Beta-crystallin A2 (cryba2b) in Danio rerio

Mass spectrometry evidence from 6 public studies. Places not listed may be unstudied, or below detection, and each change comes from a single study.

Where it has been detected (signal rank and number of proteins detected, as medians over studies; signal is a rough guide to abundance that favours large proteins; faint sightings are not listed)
- eye; rank 18 of 1700 (2 studies, 15 to 20)
- embryo; rank 260 of 1000 (2 studies, 220 to 310)
- larva; rank 830 of 1300 (1 study)

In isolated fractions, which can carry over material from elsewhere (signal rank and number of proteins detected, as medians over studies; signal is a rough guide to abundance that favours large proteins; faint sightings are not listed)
- lens, cortex; rank 4 of 1600 (1 study)
- lens, nucleus; rank 6 of 1500 (1 study)

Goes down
- eif2b3 knockout vs wild type, in deyolked whole zebrafish larvae: 2.1x (n=3)